Title: ATP-citrate synthase (Acly), Mus musculus [Q91V92] (entries 1 to 206 of 620)

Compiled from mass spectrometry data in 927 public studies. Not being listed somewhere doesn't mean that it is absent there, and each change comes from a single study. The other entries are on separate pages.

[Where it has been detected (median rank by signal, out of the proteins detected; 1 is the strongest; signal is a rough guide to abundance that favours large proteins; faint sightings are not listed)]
NSC-34 cells: rank 4 of 6300 (1 study)
pancreatic islets: rank 17 of 5500 (7 studies, 1 to 31)
brown adipose tissue: rank 28 of 3800 (12 studies, middle half 13 to 110)
submandibular gland: rank 29 of 3900 (1 study)
MIN6 cells: rank 36 of 5600 (2 studies, 17 to 54)
adipose tissue: rank 51 of 6500 (1 study)
sublingual gland: rank 42 of 3900 (1 study)
spermatogonia: rank 62 of 5900 (2 studies, 52 to 72)
embryo head: rank 75 of 7400 (1 study)
distal colon: rank 68 of 6000 (1 study)
spinal cord neural stem cells: rank 73 of 5400 (1 study)
B16-F10 cells: rank 95 of 7400 (1 study)
subcutaneous white adipose tissue: rank 88 of 6100 (3 studies, 87 to 460)
B16 cells: rank 88 of 5600 (1 study)
type II pneumocytes: rank 48 of 1600 (1 study)
spermatocytes: rank 100 of 7000 (1 study)
activated CD4+ T cells: rank 90 of 4600 (2 studies, 72 to 110)
alveolar type 2 cells: rank 82 of 3700 (1 study)
neocortex: rank 99 of 5100 (1 study)
gastruloids: rank 100 of 5000 (1 study)
N9 microglia: rank 110 of 6300 (1 study)
LM3 cells: rank 110 of 5800 (1 study)
Th17 cells: rank 100 of 4600 (2 studies, 94 to 110)
cultured hippocampal neurons: rank 100 of 4400 (1 study)
peritoneal exudate cells: rank 110 of 4700 (1 study)
somites: rank 140 of 7500 (1 study)
ML-1 cells: rank 140 of 7000 (1 study)
Th2 cells: rank 140 of 7200 (2 studies, 70 to 220)
MH22a cells: rank 140 of 6300 (1 study)
retinal progenitor cells: rank 120 of 4700 (1 study)
anterior presomitic mesoderm: rank 150 of 7500 (1 study)
peritoneal macrophages: rank 150 of 6800 (1 study)
lymph node T cells: rank 150 of 7000 (1 study)
Hoxb8-FL cells: rank 94 of 2600 (1 study)
KPK cells: rank 110 of 3700 (1 study)
iKras PDAC cells: rank 140 of 5100 (1 study)
activated B cells: rank 170 of 7800 (2 studies, 110 to 230)
colon epithelium (Mus musculus with Citrobacter rodentium): rank 160 of 6300 (1 study)
proximal colon: rank 150 of 5900 (1 study)
spinal cord stem cell cultures: rank 140 of 4900 (1 study)
colon enterocytes: rank 80 of 1500 (1 study)
skin fibroblasts: rank 150 of 5400 (1 study)
cortical neurons (Mus musculus with West Nile virus): rank 150 of 4800 (1 study)
posterior presomitic mesoderm: rank 180 of 7400 (1 study)
epididymal white adipose tissue: rank 150 of 4800 (5 studies, 19 to 400)
neural retina: rank 190 of 6200 (2 studies, 110 to 270)
fibroblasts: rank 190 of 6400 (2 studies, 140 to 240)
Pfa1 cells: rank 150 of 4100 (1 study)
colon (Mus musculus with Citrobacter rodentium): rank 170 of 4700 (1 study)
TtT/GF cells: rank 110 of 2000 (1 study)
pancreatic beta cells: rank 130 of 2700 (2 studies, 43 to 220)
LLC cells: rank 190 of 5500 (1 study)
circle of Willis: rank 160 of 4000 (1 study)
dendritic cells: rank 62 of 560 (1 study)
Neuro-2a cells: rank 200 of 5200 (4 studies, 65 to 670)
neural progenitor cells: rank 130 of 2400 (3 studies, 89 to 170)
blood progenitor cells: rank 250 of 8300 (1 study)
head: rank 210 of 5800 (1 study)
prefrontal cortex: rank 210 of 5600 (4 studies, 78 to 250)
peritoneal mast cells: rank 190 of 4700 (1 study)
lung tumor: rank 200 of 5000 (2 studies, 140 to 260)
ventral tegmental area: rank 160 of 3200 (1 study)
bone marrow neutrophils: rank 190 of 4000 (3 studies, 150 to 940)
cortical neurons: rank 210 of 4900 (9 studies, middle half 140 to 450)
pluripotent stem cells: rank 250 of 7000 (1 study)
cortical cultures (Mus musculus with Human alphaherpesvirus 1): rank 190 of 4100 (1 study)
cytotoxic T cells: rank 250 of 6600 (5 studies, 200 to 280)
hepatocellular carcinoma tumor: rank 100 of 1100 (1 study)
pulmonary artery smooth muscle cells: rank 140 of 2200 (1 study)
hippocampal slice culture: rank 130 of 1800 (1 study)
pericytes: rank 220 of 5000 (1 study)
retina: rank 170 of 3000 (16 studies, middle half 74 to 320)
embryonic cerebral cortex: rank 240 of 6200 (2 studies, 170 to 320)
NIH-3T3 cells: rank 200 of 4300 (9 studies, middle half 110 to 220)
Ba/F3 cells: rank 220 of 4900 (3 studies, 110 to 300)
thymus: rank 280 of 7800 (3 studies, 230 to 720)
blood basophils: rank 190 of 3700 (1 study)
B cells: rank 250 of 6000 (3 studies, 87 to 340)
activated splenocytes: rank 230 of 5000 (1 study)
preosteoclasts: rank 240 of 5600 (1 study)
kidney (Mus musculus with Mouse kidney parvovirus): rank 150 of 2100 (1 study)
muscle satellite cells: rank 180 of 2700 (1 study)
sciatic nerve: rank 270 of 6400 (5 studies, 59 to 310)
hippocampal neurons: rank 290 of 7300 (2 studies, 250 to 340)
colon epithelial cells: rank 240 of 4700 (5 studies, 51 to 380)
spleen B cells: rank 270 of 5900 (2 studies)
liver: rank 240 of 4500 (97 studies, middle half 100 to 420)
thalamus: rank 270 of 5200 (2 studies, 110 to 420)
Y1 cells: rank 220 of 3400 (1 study)
dorsal root ganglion: rank 330 of 7900 (3 studies, 68 to 430)
T-cell blasts: rank 250 of 4100 (1 study)
embryonic stem cells: rank 270 of 4900 (26 studies, middle half 190 to 460)
CGR8 cells: rank 300 of 6000 (1 study)
gastric epithelial cells: rank 260 of 4400 (1 study)
MPC3 cells: rank 200 of 2500 (1 study)
colon: rank 230 of 3400 (11 studies, middle half 170 to 370)
MutuDC cells: rank 320 of 6400 (1 study)
lung fibroblasts: rank 340 of 7100 (1 study)
reprogrammed hepatocytes: rank 250 of 3800 (1 study)
forebrain: rank 280 of 4700 (2 studies, 220 to 340)
RAW264.7 cells (Mus musculus with Streptococcus suis): rank 220 of 2800 (1 study)
cecum: rank 260 of 4200 (1 study)
cortico-hippocampal neurons: rank 260 of 3800 (1 study)
lung: rank 290 of 5000 (22 studies, middle half 240 to 520)
pancreatic cancer organoids: rank 300 of 5100 (1 study)
CLU177 cells: rank 270 of 4100 (1 study)
neuroblastoma tumor: rank 390 of 8200 (2 studies, 370 to 400)
colon absorptive progenitor cells: rank 170 of 1600 (1 study)
medial prefrontal cortex: rank 210 of 2400 (1 study)
back skin: rank 260 of 3600 (1 study)
fetal liver HSPCs: rank 270 of 3800 (1 study)
lymph node fibroblastic reticular cells: rank 230 of 2800 (1 study)
olfactory bulb: rank 260 of 3600 (3 studies, 260 to 500)
testis: rank 330 of 5500 (8 studies, middle half 160 to 410)
cancer-associated fibroblasts: rank 330 of 5500 (1 study)
intestinal organoids: rank 300 of 4600 (3 studies, 280 to 360)
neural stem cells: rank 270 of 3600 (4 studies, 200 to 330)
tail tendon: rank 220 of 2300 (1 study)
lineage-negative bone marrow cells: rank 300 of 4000 (1 study)
mixed forebrain culture: rank 270 of 3300 (1 study)
cortical astrocytes: rank 290 of 3900 (2 studies, 110 to 480)
striatum: rank 330 of 4700 (11 studies, middle half 270 to 450)
KP-1 cells: rank 290 of 3600 (1 study)
mIMCD-3 cells: rank 340 of 5100 (2 studies, 180 to 500)
nucleus pulposus: rank 320 of 4300 (1 study)
bone marrow-derived dendritic cells (Mus musculus with Murine coronavirus): rank 250 of 2600 (1 study)
spinal cord: rank 280 of 3300 (6 studies, 110 to 480)
brain: rank 330 of 4400 (48 studies, middle half 160 to 550)
cerebral cortex: rank 340 of 4400 (16 studies, middle half 200 to 590)
colon secretory progenitor cells: rank 170 of 1100 (1 study)
monocytic MDSCs: rank 220 of 1900 (1 study)
cone photoreceptors: rank 180 of 1100 (1 study)
alveolar macrophages: rank 330 of 4000 (1 study)
bone marrow pro/pre-B cells: rank 340 of 4200 (1 study)
forepaw: rank 320 of 3500 (1 study)
AML cells: rank 400 of 5600 (1 study)
diaphragm: rank 420 of 6100 (1 study)
ear dermis: rank 240 of 2000 (1 study)
pancreas: rank 290 of 2700 (5 studies, 76 to 700)
Hoxb8 progenitor cells: rank 390 of 4800 (1 study)
tenocytes: rank 440 of 6200 (1 study)
lung neutrophils: rank 360 of 4000 (2 studies, 310 to 400)
colon crypt stem cells: rank 230 of 1600 (1 study)
large intestine: rank 490 of 7300 (1 study)
spinal cord macrophages: rank 530 of 8400 (1 study)
NCU10K cells: rank 350 of 3600 (1 study)
gonadal adipose tissue: rank 460 of 6400 (1 study)
induced regulatory T cells: rank 360 of 3800 (1 study)
primary neurons: rank 410 of 5000 (2 studies, 300 to 530)
AML12 cells: rank 370 of 4100 (3 studies, 240 to 700)
midbrain: rank 420 of 5100 (1 study)
IMG microglial cells: rank 530 of 7700 (2 studies, 480 to 590)
bone marrow monocytes: rank 390 of 4100 (1 study)
lens: rank 340 of 3100 (2 studies, 330 to 340)
paw skin: rank 510 of 6900 (2 studies, 450 to 570)
liver sinusoidal endothelial cells: rank 500 of 6500 (1 study)
bone marrow-derived dendritic cells: rank 330 of 2900 (2 studies, 280 to 380)
immortalized macrophages: rank 370 of 3400 (2 studies, 180 to 550)
T cells: rank 440 of 5100 (4 studies, 340 to 940)
colonic mucus: rank 250 of 1500 (1 study)
colon tuft cells: rank 180 of 830 (1 study)
embryonic fibroblasts: rank 450 of 4800 (26 studies, middle half 260 to 630)
hypothalamus: rank 410 of 3900 (9 studies, middle half 280 to 660)
preCFU-E bone marrow progenitors: rank 430 of 4400 (1 study)
back skin dermis: rank 280 of 1900 (1 study)
cortex: rank 330 of 2500 (5 studies, 200 to 560)
CD8+ T cells: rank 530 of 6500 (15 studies, middle half 350 to 670)
tear fluid: rank 240 of 1300 (2 studies, 140 to 340)
naive CD4+ T cells: rank 390 of 3500 (4 studies, 250 to 600)
hippocampus: rank 440 of 4100 (48 studies, middle half 270 to 630)
thoracic aorta: rank 450 of 4400 (2 studies, 220 to 680)
mini-oocytes: rank 530 of 6000 (1 study)
pancreatic epithelial cells: rank 500 of 5400 (1 study)
spleen: rank 550 of 6300 (12 studies, middle half 300 to 840)
synovial fluid: rank 310 of 2000 (1 study)
corpus callosum: rank 500 of 5100 (2 studies, 330 to 680)
C2C12 cells: rank 600 of 7200 (1 study)
lung tumor-derived cells: rank 300 of 1800 (1 study)
BMA3.1A7 cells: rank 530 of 5500 (1 study)
cortical thymic epithelial cells: rank 390 of 2900 (1 study)
CD4+ T cells: rank 570 of 6100 (9 studies, middle half 460 to 780)
preMegE bone marrow progenitors: rank 470 of 4200 (1 study)
nucleus accumbens: rank 300 of 1700 (4 studies, 200 to 460)
activated T cells: rank 350 of 2300 (1 study)
kidney medullary cells: rank 480 of 4200 (1 study)
frontal cortex: rank 480 of 4200 (3 studies, 470 to 790)
blood myeloid cells: rank 580 of 6000 (1 study)
pancreatic cancer cells: rank 630 of 7100 (1 study)
tendon: rank 410 of 3000 (2 studies, 370 to 440)
brainstem: rank 530 of 5000 (2 studies, 480 to 570)
visceral adipose tissue: rank 600 of 6300 (2 studies, 550 to 650)
macrophages: rank 560 of 5500 (2 studies, 460 to 660)
bEnd.3 cells: rank 560 of 5300 (2 studies, 360 to 760)
glomeruli: rank 760 of 9700 (1 study)
MEF cells: rank 550 of 5100 (1 study)
hematopoietic progenitor cells: rank 630 of 6600 (1 study)
astrocytes: rank 650 of 6800 (2 studies, 340 to 950)
hepatocytes: rank 470 of 3600 (6 studies, 62 to 1600)
aorta: rank 410 of 2800 (6 studies, 240 to 800)
calvarial osteoblasts: rank 550 of 4800 (1 study)
muscle: rank 480 of 3500 (2 studies, 170 to 780)
Hoxb8-derived neutrophils: rank 510 of 3900 (1 study)
natural killer cells: rank 550 of 4600 (2 studies, 410 to 700)
liver endothelial cells: rank 530 of 4100 (1 study)
sperm: rank 540 of 4200 (3 studies, 180 to 1400)
C2C12 myoblasts: rank 340 of 1700 (1 study)